**Aedes aegypti 110681315, Superoxide dismutase**

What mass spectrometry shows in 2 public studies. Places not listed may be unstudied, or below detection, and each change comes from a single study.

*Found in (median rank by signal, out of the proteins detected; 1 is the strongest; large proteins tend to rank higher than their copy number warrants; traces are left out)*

  larva	rank 200 of 860 (1 study)
  testis (Aedes aegypti with Wolbachia pipientis)	rank 950 of 2400 (1 study)
  embryo (Aedes aegypti with Wolbachia pipientis)	rank 710 of 1000 (1 study)